## ninaC (Neither inactivation nor afterpotential protein C), Drosophila melanogaster [P10676]

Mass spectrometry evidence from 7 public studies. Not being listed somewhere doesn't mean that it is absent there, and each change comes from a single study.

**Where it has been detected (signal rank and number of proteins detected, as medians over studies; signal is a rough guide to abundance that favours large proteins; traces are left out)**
* head; rank 8 of 4600 (4 studies, 1 to 37)
* whole body; rank 510 of 2500 (2 studies, 400 to 620)

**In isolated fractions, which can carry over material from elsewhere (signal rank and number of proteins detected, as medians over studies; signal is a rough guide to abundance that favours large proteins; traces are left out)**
* brain, mitochondria; rank 300 of 2000 (1 study)